## Felis catus STX7 (Syntaxin-7)

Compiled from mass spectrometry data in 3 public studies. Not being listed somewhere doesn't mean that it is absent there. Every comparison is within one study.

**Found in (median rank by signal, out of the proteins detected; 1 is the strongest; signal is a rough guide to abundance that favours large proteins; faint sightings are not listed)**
• oocytes: no. 240 of 3200 (1 study)
• renal cortex: no. 820 of 2600 (1 study)
• brain: no. 850 of 1300 (1 study)